== APZ42_012465 – Mitochondrial import receptor subunit TOM70, Daphnia magna ==

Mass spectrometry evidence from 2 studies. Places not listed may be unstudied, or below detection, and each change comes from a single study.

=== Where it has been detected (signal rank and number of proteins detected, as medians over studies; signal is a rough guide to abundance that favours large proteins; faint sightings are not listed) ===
- gut  no. 1200 of 5000 (1 study)
- whole body  no. 1400 of 4400 (1 study)
- whole organism  no. 1100 of 2300 (1 study)